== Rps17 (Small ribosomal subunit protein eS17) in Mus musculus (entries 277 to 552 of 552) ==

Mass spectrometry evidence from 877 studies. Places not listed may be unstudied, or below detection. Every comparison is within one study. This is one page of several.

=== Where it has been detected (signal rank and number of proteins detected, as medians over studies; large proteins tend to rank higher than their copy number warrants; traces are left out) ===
- dentate gyrus | no. 1000 of 3800 (2 studies, 460 to 1600)
- cerebral microvessels | no. 790 of 2300 (1 study)
- cerebral cortex | no. 1100 of 4800 (14 studies, middle half 1000 to 1500)
- spleen T cells | no. 960 of 3300 (1 study)
- mini-oocytes | no. 1300 of 6000 (1 study)
- colon enterocytes | no. 650 of 1500 (1 study)
- soleus muscle | no. 1100 of 4500 (6 studies, 840 to 1700)
- frontal cortex | no. 1100 of 4200 (1 study)
- quadriceps muscle | no. 940 of 3100 (3 studies, 460 to 1200)
- retina | no. 1100 of 4500 (12 studies, middle half 660 to 1300)
- striatum | no. 1200 of 4700 (7 studies, 680 to 2600)
- inhibitory forebrain neurons | no. 1100 of 3800 (1 study)
- metaphase II oocytes | no. 700 of 1600 (1 study)
- intestinal smooth muscle | no. 540 of 960 (1 study)
- bone marrow stromal cells | no. 500 of 800 (1 study)
- forebrain | no. 1200 of 4700 (2 studies, 890 to 1500)
- visceral adipose tissue | no. 1600 of 8700 (1 study)
- medial prefrontal cortex | no. 860 of 2400 (1 study)
- heart left ventricle | no. 950 of 2900 (7 studies, 470 to 1800)
- circle of Willis | no. 1100 of 4000 (1 study)
- 2-cell embryo | no. 850 of 2200 (1 study)
- subcutaneous adipose tissue | no. 1700 of 8700 (1 study)
- TtT/GF cells | no. 800 of 2000 (1 study)
- heart endothelial cells | no. 520 of 820 (1 study)
- muscle-tendon junction | no. 1100 of 3400 (1 study)
- germinal vesicle oocytes | no. 1100 of 3800 (2 studies, 600 to 1700)
- lung endothelial cells | no. 560 of 900 (1 study)
- astrocytes | no. 1500 of 6800 (2 studies, 460 to 2600)
- hippocampus | no. 1200 of 4100 (37 studies, middle half 950 to 1700)
- hepatoma cells | no. 1800 of 8600 (1 study)
- LLC cells | no. 1400 of 5500 (1 study)
- thalamus | no. 1400 of 5200 (2 studies, 920 to 1900)
- olfactory bulb | no. 1100 of 3200 (2 studies, 600 to 1600)
- subcutaneous white adipose tissue | no. 1700 of 6900 (2 studies, 1100 to 2300)
- small mesenteric artery | no. 660 of 1100 (1 study)
- forebrain excitatory neurons | no. 1400 of 4700 (1 study)
- Th17 cells | no. 1400 of 4600 (2 studies, 140 to 2600)
- gastrocnemius muscle | no. 1100 of 3100 (6 studies, 760 to 1700)
- brain | no. 1500 of 5000 (43 studies, middle half 1200 to 1900)
- aortic arch | no. 860 of 1700 (1 study)
- 4-cell embryo | no. 960 of 2000 (3 studies, 660 to 2100)
- saliva | no. 1100 of 2700 (1 study)
- MII oocytes | no. 1500 of 5200 (3 studies, 580 to 1700)
- late 1-cell embryo | no. 1500 of 5200 (2 studies, 1500 to 1600)
- lung neutrophils | no. 1400 of 4000 (2 studies, 1100 to 1600)
- full-grown oocytes | no. 1200 of 3200 (2 studies, 430 to 2000)
- prefrontal cortex | no. 1600 of 5600 (4 studies, 580 to 2500)
- mixed forebrain culture | no. 1200 of 3300 (1 study)
- corpus callosum | no. 1600 of 5100 (2 studies, 1400 to 1700)
- ventral mesencephalon | no. 860 of 1500 (1 study)
- kidney cortex | no. 950 of 1700 (2 studies, 700 to 1200)
- cortex | no. 1300 of 3400 (2 studies, 1100 to 1500)
- tendon | no. 1300 of 3000 (2 studies, 1100 to 1500)
- nucleus accumbens | no. 950 of 1500 (3 studies, 930 to 2400)
- N9 microglia | no. 2000 of 6300 (1 study)
- medial forebrain bundle | no. 960 of 1500 (1 study)
- caudate putamen | no. 960 of 1500 (1 study)
- aorta | no. 1600 of 4000 (4 studies, 750 to 2300)
- dorsal root ganglion macrophages | no. 1100 of 1900 (1 study)
- cortical astrocytes | no. 1600 of 3900 (2 studies, 220 to 3000)
- synovial fluid | no. 1200 of 2000 (1 study)
- late 2-cell embryo | no. 2000 of 5200 (2 studies, 2000 to 2100)
- blood plasma | no. 1400 of 2400 (1 study)
- rectus femoris muscle | no. 1500 of 2700 (1 study)
- superior mesenteric artery | no. 1400 of 2400 (1 study)
- NSC-34 cells | no. 2300 of 6300 (1 study)
- kidney tubules | no. 2300 of 6100 (2 studies, 2000 to 2500)
- large intestine | no. 2700 of 7300 (1 study)
- cerebrospinal fluid | no. 1800 of 2800 (1 study)
- cortical thymic epithelial cells | no. 2000 of 2900 (1 study)

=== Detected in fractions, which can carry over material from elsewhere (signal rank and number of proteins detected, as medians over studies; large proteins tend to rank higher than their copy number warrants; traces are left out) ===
- bone marrow-derived dendritic cells, phagosomes | no. 26 of 2300 (1 study)
- embryonic stem cells, nucleus | no. 73 of 4200 (3 studies, 71 to 99)
- MC3T3-E1 cells, matrix vesicles | no. 56 of 1600 (1 study)
- J774 macrophages, light membranes | no. 82 of 3100 (1 study)
- macrophages, ribosomes | no. 60 of 1400 (1 study)
- frontal cortex, synaptosomes | no. 92 of 3000 (1 study)
- Engelbreth-Holm-Swarm sarcoma, extracellular matrix | no. 72 of 1600 (1 study)
- embryonic stem cells, ribosome-associated proteins | no. 49 of 730 (1 study)
- neocortex, polysomes | no. 82 of 2000 (1 study)
- neocortex, 80S ribosomes | no. 91 of 2200 (1 study)
- GT1-7 cells, light organelle pellet | no. 120 of 3500 (1 study)
- Neuro-2a cells, soluble fraction | no. 71 of 1300 (1 study)
- liver, nuclear extract | no. 170 of 6500 (1 study)
- GT1-7 cells, mitochondria | no. 140 of 3400 (1 study)
- embryonic stem cells, mitotic chromosomes | no. 130 of 3100 (1 study)
- cortical neuron soma, soma | no. 190 of 5800 (1 study)
- kidney, nuclear extract | no. 230 of 7200 (1 study)
- cancer-associated fibroblasts, culture medium | no. 160 of 3400 (1 study)
- embryonic stem cells, ribosome pellet | no. 83 of 730 (1 study)
- brain microvessels, microvascular fragments | no. 290 of 9100 (1 study)
- embryonic tissues, ribosomes | no. 79 of 570 (1 study)
- bone marrow, cytoplasm | no. 290 of 7300 (1 study)
- pancreas, soluble fraction | no. 220 of 4000 (1 study)
- cortical neurons, membranes | no. 160 of 2100 (1 study)
- forebrain, ribosome-enriched fraction | no. 72 of 400 (1 study)
- embryonic stem cells, cytosol | no. 220 of 3300 (1 study)
- brain, pericentric heterochromatin | no. 210 of 2800 (1 study)
- brain, ribosomes | no. 76 of 340 (1 study)
- iKras PDAC cells, OOPS organic phase | no. 220 of 2600 (1 study)
- brain, extracellular vesicles | no. 210 of 2300 (2 studies, 200 to 220)
- lung, nuclear extract | no. 380 of 7400 (1 study)
- MH-S cells, extracellular vesicles | no. 290 of 4300 (1 study)
- B16-F10 cells, protein aggregates | no. 160 of 1400 (1 study)
- pluripotent stem cells, chromatin | no. 340 of 5600 (1 study)
- RAW264.7 osteoclast-like cells, extracellular vesicles | no. 120 of 610 (1 study)
- hepatic stellate cells, cytosol | no. 260 of 3100 (1 study)
- liver, membranes | no. 280 of 3500 (1 study)
- small intestinal epithelial cells, cytosol | no. 340 of 4900 (1 study)
- stem cells, chromatin | no. 320 of 4300 (1 study)
- embryonic stem cells, chromatin | no. 320 of 4200 (3 studies, 260 to 1400)
- liver, post-nuclear supernatant | no. 310 of 3800 (1 study)
- adipocytes, extracellular vesicles | no. 220 of 1800 (1 study)
- embryonic fibroblasts, membranes | no. 320 of 3700 (1 study)
- mesothelial cells, cytosol | no. 340 of 4200 (1 study)
- brain, nucleus | no. 290 of 3100 (1 study)
- Matrigel, extracellular matrix | no. 120 of 460 (1 study)
- C2C12 cells, cytoplasm | no. 450 of 6900 (1 study)
- liver, pericentric heterochromatin | no. 260 of 2100 (1 study)
- liver, nucleus | no. 300 of 2800 (1 study)
- cerebral cortex, cytosol | no. 540 of 8200 (1 study)
- liver, cytoplasm | no. 510 of 6600 (1 study)
- embryonic fibroblasts, cytoplasm | no. 280 of 2000 (1 study)
- blood plasma, extracellular vesicles | no. 170 of 670 (1 study)
- inferior colliculus, synaptosome-enriched P2 fraction | no. 450 of 4700 (1 study)
- MIN6 cells, extracellular vesicles | no. 220 of 1100 (1 study)
- E0771 LM2 cells, plasma membrane | no. 390 of 3300 (1 study)
- prostate dorsolateral lobe, extracellular matrix | no. 230 of 1200 (1 study)
- dental epithelium, nucleus | no. 310 of 2000 (1 study)
- induced regulatory T cells, cell surface | no. 340 of 2400 (1 study)
- embryonic stem cells, acid-extracted histones | no. 240 of 1200 (1 study)
- retina photoreceptor segments, photoreceptor segments | no. 400 of 3000 (1 study)
- mesothelial cells, membranes | no. 560 of 6000 (1 study)
- iKras PDAC cells, RNA-bound proteins (OOPS interface) | no. 340 of 2200 (1 study)
- C2C12 myotubes, culture medium | no. 260 of 1200 (1 study)
- C2C12 cells, nucleus | no. 570 of 5800 (1 study)
- pancreas, extracellular matrix-enriched fraction | no. 270 of 1200 (1 study)
- tail tendon, high salt/SDS extract | no. 270 of 1100 (1 study)
- T-cell blasts, exosomes | no. 490 of 3500 (1 study)
- hippocampus, cytosol | no. 750 of 7800 (1 study)
- small intestinal epithelial cells, membranes | no. 690 of 6400 (1 study)
- brown adipocytes, mitochondria | no. 490 of 3200 (1 study)
- splenic dendritic cells, intracellular compartment | no. 330 of 1500 (1 study)
- retina outer nuclear layer, outer nuclear layer | no. 500 of 3200 (1 study)
- pachytene/diplotene/diakinesis spermatocytes, chromatin | no. 410 of 2000 (1 study)
- 4T1 cells, extracellular vesicles | no. 310 of 1100 (1 study)
- bone marrow, membranes | no. 860 of 8500 (1 study)
- heart, mitochondria | no. 380 of 1500 (2 studies, 320 to 450)
- testis, 80S ribosomes | no. 370 of 1400 (1 study)
- brain, synaptic vesicles | no. 560 of 3100 (1 study)
- lung, soluble fraction | no. 440 of 1900 (1 study)
- embryonic fibroblasts, chromatin gradient fraction 4 | no. 470 of 1900 (1 study)
- embryonic fibroblasts, chromatin gradient fraction 2 | no. 490 of 1900 (1 study)
- gonadal white adipocytes, culture medium | no. 940 of 6900 (1 study)
- heart, membranes | no. 700 of 3800 (2 studies, 400 to 1000)
- hippocampus, synaptosomes | no. 860 of 5600 (2 studies, 790 to 940)
- astrocytes, culture medium | no. 680 of 3400 (1 study)
- liver, mitochondria | no. 550 of 2200 (3 studies, 260 to 740)
- tail tendon, soluble fraction | no. 600 of 2600 (1 study)
- brain endothelial cells, culture medium | no. 550 of 2000 (1 study)
- spinal cord, insoluble fraction | no. 790 of 3800 (1 study)
- 9091 pancreatic cancer cells, culture medium | no. 670 of 2700 (1 study)
- dermal microvascular endothelial cells, extracellular vesicles | no. 750 of 3300 (1 study)
- spleen, integral membranes | no. 630 of 2200 (1 study)
- intestinal organoids, mitochondria | no. 690 of 2700 (1 study)
- primary hepatocytes, insoluble fraction | no. 630 of 2200 (1 study)
- bone marrow neutrophils, neutrophil extracellular traps | no. 920 of 4600 (1 study)
- hepatic stellate cells, membranes | no. 850 of 3900 (1 study)
- cerebral cortex, synaptosomes | no. 1200 of 8100 (1 study)
- heart left ventricle, soluble fraction | no. 870 of 3800 (1 study)
- heart, decellularized extracellular matrix | no. 740 of 2600 (1 study)
- RAW264.7 cells, phagosomes | no. 770 of 2800 (1 study)
- embryonic stem cells, nuclear extract | no. 840 of 3200 (2 studies, 660 to 1000)
- epiblast stem cells, chromatin | no. 970 of 4000 (1 study)
- primary myoblasts, cytoplasm | no. 980 of 3800 (1 study)
- bone marrow neutrophils, neutrophil extracellular traps (Mus musculus with SFTS virus) | no. 1000 of 4200 (1 study)
- brown adipose tissue, mitochondria | no. 1100 of 4300 (1 study)

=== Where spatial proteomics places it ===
- 40s ribosomal subunit | E14TG2a cells
- 40S ribosome | E14TG2a cells

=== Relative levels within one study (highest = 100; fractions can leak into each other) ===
- blastocyst 100, morula 43, germinal vesicle oocytes 13, 8-cell embryo 10, down to 2-cell embryo 4
- liver 100, kidney 49, brain 33
- intestinal crypt (Paneth cell-enriched) 100, intestinal villus 23, intestinal smooth muscle 13
- thymus 100, spleen 90, lung 44, kidney 8
- blastocyst 100, morula 58, 8-cell embryo 34, late 1-cell embryo 28, down to 4-cell embryo 19
- skeletal muscle 100, muscle-tendon junction 71, tendon 40
- liver 100, kidney 56, brain 42
- bone marrow 100, spleen 77, stomach 31, brain 27, down to gonadal adipose tissue 6
- dorsal root ganglion 100, paw skin 65, sciatic nerve 34, dorsal spinal cord 22
- fractions of neural stem cells: cytosol 100, whole 61, nucleus 20
- fractions of 4T1 cells: 2800 g pellet 100, small extracellular vesicles 41, large extracellular vesicles 39, blebbisomes 10, down to motile vesicles 3

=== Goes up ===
- mouse oocytes and preimplantation embryos | 8-cell embryo vs 4-cell embryo | 1.9× (n=3)
- aorta of Ldlr-deficient mice | high-fat diet vs regular chow diet, 6 months | 2.3× (n=4)
- primary B cells from mouse lymph nodes, activated in culture | LPS + IL-4 stimulation vs naive | 1.9× (n=3)
- primary B cells from mouse lymph nodes | activated vs naive | 2.4× (n=3)
- CD19+ B cells sorted from lymph nodes of adult C57BL/6 mice | LPS and IL-4 (24 h) vs naive | 1.8× (n=3)
- B cells purified from lymph nodes of adult C57BL/6 mice | anti-CD40 + IL-4 (40 h) vs naive | 1.9× (n=3)
- B cells purified from lymph nodes of adult C57BL/6 mice | anti-IgM (40 h) vs naive | 2.3× (n=3)
- B cells purified from lymph nodes of adult C57BL/6 mice | anti-IgM + anti-CD40 (40 h) vs naive | 2.4× (n=3)
- B cells purified from lymph nodes of adult C57BL/6 mice | anti-IgM + anti-CD40 + IL-4 (40 h) vs naive | 2.4× (n=3)
- B cells purified from lymph nodes of adult C57BL/6 mice | anti-IgM + IL-4 (40 h) vs naive | 2.2× (n=3)
- blastocysts from C57BL/6J female x PWK/PhJ male mice, cultured in vitro from 8-cell embryos vs full-grown oocytes of C57BL/6J female mice | blastocyst vs full-grown oocyte | 5.1× (n=2)
- bone marrow-derived macrophages from C57BL/6 mice differentiated in culture with M-CSF | PGN4.9 nanoadjuvant vs no nanoadjuvant, in IL-4-polarised macrophages | 2.2× (n=3)
- sorted CD45-intermediate B220-intermediate IgM-negative pro- and pre-B cell precursors from bone marrow of mice | leukemia with heterozygous mutant IL7R vs control pro/pre-B cells | 1.6× (n=3)
- sorted CD45-intermediate B220-intermediate IgM-negative pro- and pre-B cell precursors from bone marrow of mice | leukemia with homozygous mutant IL7R vs control pro/pre-B cells | 1.6× (n=3)
- CD8+ T cells from wild-type mice | CD3/CD28 stimulation for 48 h vs not stimulated, Foxk1 knockout | 1.6× (n=4)
- cochleae of male BALB/c mice vs cochleae of adult male BALB/c mice | neonatal vs normal-hearing adult | 2.3× (n=3)
- ribosome-associated proteins enriched by RAPIDASH from mouse E14 embryonic stem cells vs ribosome-containing sucrose cushion pellet from mouse E14 embryonic stem cells | RAPIDASH eluate vs sucrose cushion pellet | 1.6× (n=3)
- epididymal visceral white adipose tissue of mice | 8 weeks high-fat diet vs 8 weeks regular chow | 2.5× (n=5)
- epididymal visceral white adipose tissue of mice | 4 weeks high-fat diet then 4 weeks chow vs 8 weeks regular chow | 2.4× (n=5)
- medium conditioned for 24 h by gonadal white adipose tissue adipocytes from high-fat-diet-fed mice | medium from Atg7 knockout adipocytes vs medium from wild type adipocytes, both on high-fat diet | 1.6× (n=4)
- ultrapure mitochondria isolated from hearts of 17-week-old mice | Ssbp1 knockout vs control | 1.9× (n=5)
- immortalized mouse macrophages with CRISPR MARCKS knockout | LPS (6 h) vs untreated, in MARCKS knockout cells | 1.5× (n=3)
- intestinal epithelial cells isolated from the colon of mice | wild-type Citrobacter rodentium infection vs uninfected | 1.3× (n=2)
- mitochondria isolated from liver of adult C3H/HeJ mice | DEN-induced tumor vs saline-treated liver | 2× (n=8)
- mitochondria isolated from liver of adult C3H/HeJ mice | DEN-induced tumor vs nontumor tissue of DEN-treated mice | 1.7× (n=9)
- liver of LAP-tTA/tetO-MYC mice | MYC-driven hepatocellular carcinoma (MYC on) vs normal liver (MYC off) | 3.1× (n=9)
- distant normal liver tissue of mice with hepatocellular carcinoma | HCC recurrence vs no recurrence | 2.6× (n=7)
- oocyte-like cells (mini-oocytes) induced in culture from mouse embryonic stem cells vs fully grown oocytes collected from ovaries of mice | 4F mini-oocytes (day 21) vs in vivo fully grown oocytes | 2.7× (n=3)
- oocyte-like cells (mini-oocytes) induced in culture from mouse embryonic stem cells vs fully grown oocytes collected from ovaries of mice | 8F mini-oocytes (day 21) vs in vivo fully grown oocytes | 2.5× (n=3)
- mouse oocytes and pre-implantation embryos, zona pellucida removed | morula vs 8-cell embryo | 4.3× (n=2)
- mouse oocytes and preimplantation embryos | morula vs 8-cell embryo | 1.6× (n=3)
- naive CD4+ T cells purified from spleens of mice | 24 h activation with anti-CD3/CD28 vs resting, young mice | 2.2× (n=3)
- primary myoblasts isolated from mouse gastrocnemius muscle and expanded in culture | ERK inhibitor (24 h) vs DMSO | 1.5× (n=3)
- right ventricle of mice | Pkp2 conditional knockout vs control | 1.3× (n=5)
- flow-sorted splenic CD4+ T cells from Plasmodium chabaudi-infected mice at day 6 of infection | activated (CD11a-positive) vs control (CD11a-negative) CD4+ T cells, in P2rx7 knockout mice | 2× (n=3)
- superior mesenteric artery of 14-week-old mice | smooth muscle-specific LRP1 knockout vs wild type | 2× (n=4)
- tears of adult female mice | corneal abrasion (18 h) vs basal, in Pax6+/+ mice | 1.8× (n=5)

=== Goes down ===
- secreted proteins in concentrated culture supernatant of mouse 9091 pancreatic cancer cells | trametinib plus nintedanib (3 days) vs untreated | 1.8× (n=3)
- secreted proteins in concentrated culture supernatant of mouse 9091 pancreatic cancer cells | trametinib plus nintedanib (7 days) vs untreated | 2.7× (n=3)
- primary B cells from mouse lymph nodes | MYCi361 vs untreated, both activated | 1.6× (n=3)
- single pre-implantation mouse embryos | mTOR inhibitor (5 days) vs normal E4.5 | 1.9× (n=4)
- conditioned medium (secretome) of cultured c-Rel knockout mouse bone marrow-derived macrophages | M1 polarisation vs M0, c-Rel knockout macrophages | 2× (n=4)
- brain of C57BL/6J mice | 4 weeks vs 1 week of age | 1.6× (n=9)
- crude synaptic vesicle fraction from brains of mice | 3 months vs 1 month old, wild type | 1.6× (n=3)
- brown adipose tissue of mice | 12 weeks high-fat diet vs chow diet, in wild type | 1.3× (n=4)
- cerebellum of adult mice | insulin glargine vs vehicle, in Atm knockout | 1.9× (n=3)
- cultured mouse cells with wild-type ZNG1 | Beng50 vs untreated, wild-type cells | 1.5× (n=4)
- cultured mouse cells with mutant ZNG1 vs cultured mouse cells with wild-type ZNG1 | ZNG1 mutant vs wild type, both with Beng50 | 1.9× (n=4)
- mouse embryonic fibroblasts and early iPSC colonies during reprogramming with Yamanaka factors | CYLD-deficient vs wild-type, day 3 of reprogramming | 1.7× (n=3)
- chromatin purified by SPACE from 46C mouse embryonic stem cells | 2i + LIF medium vs serum + LIF medium | 1.5× (n=2)
- neutrophils differentiated from mouse Hoxb8 cells for 4 days vs mouse Hoxb8 cell-derived progenitors, before differentiation | day 4 neutrophils vs day 0 progenitors, control cells | 2.3× (n=3)
- whole lenses of postnatal day 30 C57BL/6J mice vs whole lenses of postnatal day 1 C57BL/6J mice | postnatal day 30 vs postnatal day 1, wild type | 1.4× (n=3)
- liver of adult C57BL/6 mice | NRF1 knockout vs control | 1.8× (n=12)
- matrix vesicles isolated from extracellular matrix of MC3T3-E1 mouse osteoblast cultures | day 21 vs day 7 of osteogenic differentiation | 1.8× (n=3)
- neocortex lysate of CD-1 mice | P0 vs E17 | 1.6× (n=3)
- mouse NIH-3T3 fibroblasts | valinomycin with oleic acid vs valinomycin alone | 2.5× (n=3)
- oocytes isolated from mouse ovaries | postnatal day 15 vs day 10 | 1.6× (n=6)
- sciatic nerve of C57BL/6J mice | 14-week-old vs 4-week-old females | 1.6× (n=3)
- tibialis anterior skeletal muscle of adult mice | p300/CBP double knockout (day 5) vs wild type | 1.3× (n=3)
- myofibrillar fraction of gastrocnemius muscle of male CD2F1 mice | C26 cancer cachexia vs saline-injected control | 1.7× (n=6)

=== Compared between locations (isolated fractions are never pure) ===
- extracellular vesicles from mouse 4T1 breast cancer cells | MoVes vs small EVs | 11× lower (n=3)
- extracellular vesicles from mouse 4T1 breast cancer cells | MoVes vs large EVs | 14× lower (n=3)
- Mus musculus | brain capillary fraction vs whole brain lysate | 1.7× higher (n=4)
- Mus musculus | isolated brain endothelial cells vs full brain tissue | 1.5× higher (n=4)
- Mus musculus synaptic membranes | cerebellum vs hippocampus, males | 1.6× higher (n=4)
- Mus musculus | dorsal spinal cord vs dorsal root ganglia | 4.2× lower (n=6)
- laser-capture microdissected regions of mouse small intestine | crypt region (Paneth cell-enriched) vs villi | 4.1× higher (n=3)
- laser-capture microdissected regions of mouse small intestine | crypt region (Paneth cell-enriched) vs smooth muscle | 7.6× higher (n=3)
- Mus musculus | kidney vs brain | 1.3× higher (n=2)
- Mus musculus nuclear extract | kidney vs liver, ZT7 | 1.9× lower (n=3)
- Mus musculus nuclear extract | kidney vs liver, ZT10 | 2.3× lower (n=3)
- Mus musculus | liver vs brain | 3× higher (n=2)
- Mus musculus | liver vs brain | 2.4× higher (n=2)
- Mus musculus | lung vs kidney | 4.7× higher (n=3)
- Mus musculus nuclear extract | lung vs liver, ZT7 | 4.3× lower (n=3)
- Mus musculus nuclear extract | lung vs liver, ZT10 | 3.3× lower (n=3)
- mouse neural stem cells | nucleus vs whole cell input | 3× lower (n=4)
- mouse neural stem cells | nucleus vs cytosol | 5.1× lower (n=4)
- Mus musculus | sorted mast cells vs total peritoneal exudate cells | 1.6× lower (n=6)
- Mus musculus T-cell blasts | TIS vs parental cell lysate | 7.2× lower (n=3)
- Mus musculus T-cell blasts | exosomes vs parental cell lysate | 26× lower (n=3)
- Mus musculus T-cell blasts | TIS vs parental cell lysate | 17× lower (n=3)
- Mus musculus T-cell blasts | exosomes vs parental cell lysate | 2.1× lower (n=3)
- soleus muscle of mice, dissected into parts | tendon vs central muscle | 2.3× lower (n=4)

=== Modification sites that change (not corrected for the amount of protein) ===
- S113 phosphorylation (P63276): mouse Ba/F3 pro-B cells expressing JAK2 | ruxolitinib and EPO vs EPO alone, wild-type JAK2 | 2.2× higher (n=4)
- S113 phosphorylation (P63276): mouse NMuMG mammary epithelial cells stably expressing the indicated construct | Fgfr2 lacking exon 18 overexpression vs GFP | 2.3× higher (n=4)
- S113 phosphorylation (P63276): mouse NMuMG mammary epithelial cells stably expressing the indicated construct | Fgfr2 lacking exon 18 vs full-length Fgfr2 | 2.1× higher (n=4)